Histone H3 (H2bc18), Rattus norvegicus

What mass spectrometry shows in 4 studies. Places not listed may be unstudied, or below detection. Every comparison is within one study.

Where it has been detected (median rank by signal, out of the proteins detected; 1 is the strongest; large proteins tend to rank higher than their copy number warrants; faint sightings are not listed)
• bone marrow mesenchymal stromal cells — no. 10 of 7300 (1 study)
• lung — no. 15 of 5100 (1 study)
• skeletal muscle — no. 59 of 3400 (1 study)
• INS-1E cells — no. 1600 of 10000 (1 study)
• PC12 cells — no. 1000 of 3900 (1 study)

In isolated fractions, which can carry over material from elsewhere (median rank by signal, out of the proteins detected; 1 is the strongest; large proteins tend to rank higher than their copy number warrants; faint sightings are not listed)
• INS-1E cells, nucleus — no. 760 of 9300 (1 study)
• INS-1E cells, cytoplasm — no. 1200 of 6800 (1 study)
• INS-1E cells, membranes — no. 2200 of 9300 (1 study)

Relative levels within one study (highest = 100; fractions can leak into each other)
• lung 100, kidney 99, skeletal muscle 75, testis 44
• fractions of INS-1E cells: nucleus 100, cytoplasm 45, whole 29, membranes 17

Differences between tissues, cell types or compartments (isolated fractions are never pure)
• membrane fraction vs total lysate, in Rattus norvegicus INS-1E cells: 2.1-fold lower (n=3)
• nucleus vs total lysate, in Rattus norvegicus INS-1E cells: 3-fold higher (n=3)
• testis vs kidney, in Rattus norvegicus: 2.2-fold lower (n=4)